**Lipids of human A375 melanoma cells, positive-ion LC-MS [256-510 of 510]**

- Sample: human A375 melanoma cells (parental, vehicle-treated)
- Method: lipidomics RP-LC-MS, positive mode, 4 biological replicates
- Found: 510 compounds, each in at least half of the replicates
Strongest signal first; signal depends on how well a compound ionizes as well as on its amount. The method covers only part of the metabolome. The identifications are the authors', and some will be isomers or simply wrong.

- MG 32:0
- Cer 18:1;O3/23:0
- Cer 18:2;O2/23:0
- DG O-32:2
- GM3 42:0;O4 or GM3 42:2;O2
- PE O-42:6
- Cer 41:0;O3
- PC 40:0
- PC O-40:4
- DG 18:0_16:0
- PE P-20:0_22:5
- TG 18:0_18:1_20:0
- PC 18:1_21:1
- LPC 18:0
- PS 16:0_16:1 or PS O-33:4
- PC 39:6
- PC 39:5
- Hex3Cer 18:0;O3/24:1
- Hex3Cer 18:1;O2/24:1
- TG O-16:0_16:0_18:1
- MG 18:1
- DG 9:0_9:0
- TG 16:0_14:0_17:1
- PC 39:2
- Cer 41:1;O2
- PC 42:7
- DG 16:1_18:1
- PS 16:1_18:1
- PC O-42:6
- PI 18:0_22:5
- PE O-33:2
- PE O-43:5
- MG 14:0
- TG 16:0_16:0_17:0
- CE 22:3
- Cer 42:3;O2
- PC 42:4
- DG O-36:5
- PG 34:2
- GM3 34:1;O2
- PE O-42:7
- Cer 40:2;O2
- Cer 40:1;O3
- PC 42:9
- DG 18:0_20:4
- TG 37:0
- TG O-44:6
- PI 24:1_10:1
- LPC 28:0
- PC 44:1
- PI 18:0_22:6
- TG 18:0_18:1_22:3
- PC 44:2
- SM 19:1;O2/24:1
- PC 42:3
- TG 18:1_18:1_21:1
- PI 38:2
- PC 40:8
- CE 20:2
- TG 18:1_18:1_24:1
- TG 18:1_18:1_22:6
- PE 50:1
- CerG2GNAc1 39:1;O2
- CerG2GNAc1 39:0;O3
- PC O-42:4
- TG 19:1_18:1_18:2
- DG 14:0_16:0
- PS O-43:4
- CL 70:5
- Sphingosine
- PC O-40:1
- LPE O-20:4
- MG 34:0
- TG 15:0_16:0_16:0
- TG 17:1_18:1_18:2
- GM3 40:1;O2
- GM3 40:0;O3
- Cer 16:0;O3/22:0
- Cer 16:1;O2/22:0
- PI 40:4
- PC 30:2
- TG 16:0_16:1_20:4
- PC 32:3
- DG 16:0_17:0
- SM 44:2;O2
- DG 16:0_24:1
- PS 18:1_18:2
- PS 34:0
- LPC O-16:1
- HexCer 18:1;O2/25:0
- TG 14:0_14:0_16:0
- DG 18:0_20:0
- MG 20:0
- TG 18:1_18:1_24:0
- DG 20:0_18:1
- TG 20:1_18:1_22:4
- TG 14:0_16:1_16:1
- ZyE 13:0
- TG 20:1_18:1_22:5
- PE 52:0
- PC O-38:0
- PC 44:4
- PC 44:6
- PE O-31:2
- PC 44:3
- CE 16:1
- PC 28:1
- HexCer 36:1;O2
- DG O-30:0
- LPS 18:0
- CL 68:2
- TG 16:0_17:1_22:4
- SPH 18:0;O2
- PC 39:7
- TG O-12:0_6:0_18:0
- DG 20:1_18:1
- DG 26:1_16:0
- PE O-31:3
- PC O-44:5
- TG 14:0_14:0_22:4
- TG 12:0_14:0_18:1
- Hex3Cer 18:0;O3/22:0 or Hex3Cer 18:1;O2/22:0
- DG 17:0_18:1
- GM3 36:1;O2
- CL 70:3
- PS 40:7
- PC O-44:6
- LPC O-16:0
- DG 18:1_18:2
- ZyE 22:5
- TG 40:2
- TG 16:1_16:1_16:1
- CL 72:6
- CE 26:5
- PI 17:0_20:4
- LPC 16:1
- PC 29:1
- DG 34:1
- PI 36:3
- LPE O-16:0 or LPE 16:0
- CE 26:6
- Cer 18:1;O2/25:0 or Cer 18:0;O3/25:0
- CE 24:3
- TG 18:1_18:1_24:2
- HexCer 18:1;O2/26:0
- TG 57:4
- PS O-34:4
- CL 68:3
- Cer 18:0;O3/26:1 or Cer 18:1;O2/26:1
- Cer 44:1;O3
- TG 17:0_18:1_22:4
- PC 42:8
- TG 18:1_20:4_22:0
- Hex2Cer 18:1;O2/24:2
- TG 16:0_16:1_22:6
- PE 46:0
- Cer 18:2;O2/18:0
- SM 36:4;O2
- PC 26:0
- Hex2Cer 18:0;O3/23:0 or Hex2Cer 18:1;O2/23:0
- DG 26:0_16:0
- SM 44:4;O2
- SPH 18:0;O3
- LPE O-20:3
- TG 18:1_17:1_22:4
- PS O-33:3
- TG 16:1_17:1_20:4
- PC O-42:2
- TG 14:0_15:0_16:0
- PS O-36:5
- Cer 18:0;O3/26:0
- PC 41:7
- TG 16:1_14:0_17:1
- CAR 14:0
- LPE O-22:5
- CE 20:1
- PC 41:2
- PG 22:6_22:6
- LPE 22:5
- PE 48:1
- LPC 14:0
- CL 72:7
- TG 18:1_20:3_22:4
- DG 18:0_22:5
- TG 14:0_18:2_20:4
- PC 43:2
- TG 16:1_18:1_22:6
- DG 38:5
- MG 17:0
- Hex2Cer 18:1;O2/22:1
- Hex2Cer 42:1;O2
- PC 44:7
- TG 15:0_16:0_22:5
- TG 16:1_16:1_17:1
- LPC O-18:0
- LPS 18:1
- TG O-12:0_6:0_20:4
- PE 47:0
- TG 14:0_14:0_14:0
- TG 19:1_18:1_22:4
- Hex3Cer 18:0;O3/16:0 or Hex3Cer 18:1;O2/16:0
- TG 15:0_18:2_18:2
- PS O-43:5
- SM 35:2;O2
- TG 26:1_18:1_18:1
- CE 26:4
- SM 32:2;O2
- LPC 18:2
- LPC 17:0
- Hex2Cer 42:1;O3
- Hex2Cer 18:1;O2/23:1
- SM 34:2;O3
- PE 52:2
- PC 44:9
- TG 18:1_18:2_22:6
- PE 50:2
- SM 31:1;O2
- Hex3Cer 42:3;O2
- TG 19:1_18:1_22:5
- CE 24:1
- PE 54:1
- CE 22:1
- TG 16:1_14:0_20:4
- CL 66:2
- TG 12:0_12:0_12:0
- LPC 20:4
- LSM 20:2;O2
- PE 52:3 or TG 16:0_22:5_22:5
- LSM 20:1;O2
- Hex2Cer 18:1;O2/26:1
- LPC O-18:1
- SM 34:1;O3
- Hex2Cer 18:1;O2/25:1
- TG 51:5
- PE 49:1
- PG 32:1
- PE 52:4
- CE 26:2
- TG 18:1_22:5_22:5
- PE 54:4
- PC 44:8
- TG O-61:6
- PE 50:3 or TG 18:2_20:4_20:4
- PE 48:2
- PE 46:1 or TG 16:1_16:1_22:6
- PE 44:0
- TG O-61:7
- TG 18:1_22:5_22:6
- PE 54:5
- PE 47:1
- PE 49:2
- TG 16:0_22:6_22:6 or PE 52:5
- PE 54:6
- TG 18:1_22:6_22:6
- PE 51:4